Homo sapiens Myosin light chain kinase family member 4 (MYLK4)

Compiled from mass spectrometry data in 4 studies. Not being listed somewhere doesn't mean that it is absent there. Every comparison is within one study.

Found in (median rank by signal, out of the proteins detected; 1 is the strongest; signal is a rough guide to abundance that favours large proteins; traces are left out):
  carotid atherosclerotic plaque	rank 420 of 4400 (1 study)
  RPMI 8226 cells	rank 1100 of 1600 (1 study)
  iPSC-derived dopaminergic neurons	rank 5100 of 8800 (1 study)

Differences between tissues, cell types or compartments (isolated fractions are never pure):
  nucleus vs cytosol, resting cells, in Homo sapiens CD4+ T cells: 6.1-fold lower (n=3)
  membrane/organelle fraction vs cytosol, resting cells, in Homo sapiens CD4+ T cells: 4.2-fold lower (n=3)